== RNA helicase (MOV10) in Sus scrofa ==

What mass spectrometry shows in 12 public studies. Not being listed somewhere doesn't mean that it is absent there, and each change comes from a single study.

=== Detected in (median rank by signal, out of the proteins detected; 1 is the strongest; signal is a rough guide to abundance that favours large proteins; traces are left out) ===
  granulosa cells — no. 640 of 3700 (2 studies, 520 to 770)
  pancreatic ductal organoids — no. 1100 of 8300 (1 study)
  anterior pituitary cells — no. 1100 of 6400 (1 study)
  peripheral blood mononuclear cells — no. 1300 of 2800 (1 study)
  endometrium — no. 1900 of 5100 (1 study)
  duodenum — no. 1600 of 3500 (1 study)
  pancreas — no. 2200 of 6500 (2 studies, 2100 to 2400)
  liver — no. 2200 of 5600 (1 study)
  IPEC-J2 cells — no. 1300 of 2000 (1 study)
  IPEC-J2 cells (Sus scrofa with Salmonella enterica) — no. 1400 of 2100 (1 study)
  cecum — no. 1800 of 3500 (1 study)
  proximal colon — no. 1900 of 3500 (1 study)
  jejunum — no. 2300 of 3500 (1 study)
  lung — no. 3900 of 6100 (1 study)